Acute isoproterenol versus saline injection and heart metabolites in streptozotocin-diabetic mice

Mice were made diabetic with streptozotocin, which destroys pancreatic beta cells, five months before the experiment. Under isoflurane anaesthesia they received an intraperitoneal injection of either saline or the beta-adrenergic agonist isoproterenol. Five minutes later the whole heart was removed, rinsed and flash-frozen. Polar metabolites were measured by HILIC LC-MS in negative ion mode.

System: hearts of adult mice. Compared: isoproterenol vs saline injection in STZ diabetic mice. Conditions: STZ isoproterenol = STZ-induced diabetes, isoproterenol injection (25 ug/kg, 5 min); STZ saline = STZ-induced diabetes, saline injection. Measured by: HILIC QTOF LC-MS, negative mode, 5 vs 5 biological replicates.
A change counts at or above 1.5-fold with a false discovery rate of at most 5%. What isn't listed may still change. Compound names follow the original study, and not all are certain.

Of 23 compounds tested, 1 was higher and none lower in “STZ isoproterenol” than in “STZ saline”.

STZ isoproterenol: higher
molecule	fold	same_direction_in
Fumaric acid	1.9-fold	5/5

Fumarate, a citric acid cycle intermediate, rose within minutes of adrenergic stimulation. Across the whole experiment, non-diabetic hearts given the same isoproterenol dose showed little of this increase, which suggests the response depends on the diabetic state.